**Cadherin-6 (Cdh6), Mus musculus**

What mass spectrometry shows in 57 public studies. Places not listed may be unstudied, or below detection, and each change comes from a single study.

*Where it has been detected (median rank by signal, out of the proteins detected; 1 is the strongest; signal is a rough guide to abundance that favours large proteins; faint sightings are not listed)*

• amniotic fluid; #150 of 530 (1 study)
• renal proximal tubule cells; #580 of 2000 (1 study)
• blood plasma; #630 of 2400 (1 study)
• KP-1 cells; #940 of 3600 (1 study)
• nucleus pulposus; #1200 of 4300 (1 study)
• iKras PDAC cells; #1400 of 5100 (1 study)
• KPK cells; #1300 of 3700 (1 study)
• calvaria; #1400 of 4600 (1 study)
• cerebrospinal fluid; #1100 of 2100 (2 studies, 1000 to 1100)
• blood myeloid cells; #1900 of 6000 (1 study)
• reprogrammed hepatocytes; #1600 of 3800 (1 study)
• AML12 cells; #2100 of 5800 (2 studies, 2100 to 2200)
• thoracic aorta; #2700 of 7900 (1 study)
• pancreatic cancer cells; #2700 of 7100 (1 study)
• cortico-hippocampal neurons; #2100 of 3800 (1 study)
• kidney; #2700 of 6400 (6 studies, 2500 to 5200)
• mIMCD-3 cells; #2500 of 5100 (2 studies, 1800 to 3200)
• embryonic fibroblasts; #3900 of 8800 (1 study)
• cerebral cortex; #3600 of 7000 (5 studies, 2300 to 4400)
• thalamus; #4100 of 8800 (1 study)
• brain; #3800 of 7000 (10 studies, middle half 3400 to 4500)
• somites; #4300 of 7800 (1 study)
• cortical neurons; #4500 of 8600 (1 study)
• retina; #4400 of 7700 (1 study)
• prefrontal cortex; #4000 of 6400 (1 study)
• podocytes; #4400 of 7400 (1 study)
• small cell lung cancer cells; #3900 of 5700 (1 study)
• pelvis; #4200 of 6100 (1 study)
• posterior presomitic mesoderm; #4700 of 7800 (1 study)
• striatum; #4800 of 7800 (3 studies, 4200 to 5000)
• forearm bone; #4500 of 6400 (1 study)

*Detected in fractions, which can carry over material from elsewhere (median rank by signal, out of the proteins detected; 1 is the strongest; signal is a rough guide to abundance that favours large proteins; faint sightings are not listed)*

• reprogrammed hepatocytes, culture medium; #46 of 1700 (1 study)
• 8661 pancreatic cancer cells, culture medium; #140 of 2600 (1 study)
• iKras PDAC cells, RNA-bound proteins (OOPS interface); #260 of 2200 (1 study)
• pancreatic cancer cells, culture medium; #570 of 2800 (1 study)
• bone marrow neutrophils, neutrophil extracellular traps (Mus musculus with SFTS virus); #1000 of 4200 (1 study)

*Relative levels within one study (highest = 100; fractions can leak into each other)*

• cerebral cortex 100, cerebellum 35, hippocampus 34

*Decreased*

• smooth muscle Srf knockout vs Cre-negative control — whole aorta of Srf-floxed mice treated with tamoxifen — 1.7× (n=6)
• Kras G12D induction (doxycycline 24 h) vs uninduced — RNA-crosslinked protein interface fraction (OOPS) of mouse iKras pancreatic ductal adenocarcinoma cells — 2.3× (n=6)
• Kras G12D induction (doxycycline 24 h) vs uninduced — organic phase (non-RNA-bound) protein fraction (OOPS) of mouse iKras pancreatic ductal adenocarcinoma cells — 2.1× (n=8)
• Kras G12D induction (doxycycline 24 h) vs uninduced — mouse iKras pancreatic ductal adenocarcinoma cells — 2.7× (n=2)
• Slc33a1 knockout with empty vector vs Slc33a1 cDNA add-back — Slc33a1 knockout KPK mouse lung cancer cells — 1.5× (n=3)
• BB94 vs DMSO — conditioned medium of cultured pancreatic cancer cells derived from KPCP mouse tumors — 3.6× (n=3)
• 14-week-old vs 4-week-old females — sciatic nerve of C57BL/6J mice — quantified only in female 4 wk (n=3)

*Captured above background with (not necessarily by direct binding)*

• PSD95-TurboID in stratum radiatum vs control TurboID — biotinylated proteins captured from hippocampal CA1 of mice — quantified only in Stratum radiatum (n=4)
• anti-IgLON5 antibody-induced IgLON5 cluster proximity labeling vs control IgG labeling — primary hippocampal neurons from wild-type neonatal mice cultured to DIV12, biotinylated by antibody-guided proximity labeling — quantified only in anti-IgLON5 (n=4)

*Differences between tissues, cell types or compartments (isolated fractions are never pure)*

• cerebellum vs frontal cortex — Mus musculus — 5.8× lower (n=8)
• kidney vs liver, ZT4 — Mus musculus nuclear extract — quantified only in Kidney ZT4 (n=3)

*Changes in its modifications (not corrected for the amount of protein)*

• S786 phosphorylation (P97326): full-length Fgfr2 overexpression vs GFP — mouse NMuMG mammary epithelial cells stably expressing the indicated construct — 1.6× higher (n=4)
• S786 phosphorylation (P97326): Fgfr2 lacking exon 18 vs full-length Fgfr2 — mouse NMuMG mammary epithelial cells stably expressing the indicated construct — 1.7× lower (n=4)
• S786 phosphorylation (P97326): low dose SKF vs vehicle — striatum of mice — quantified only in vehicle (n=4)
• S790 phosphorylation (P97326): Fgfr2 lacking exon 18 vs full-length Fgfr2 — mouse NMuMG mammary epithelial cells stably expressing the indicated construct — 2× lower (n=4)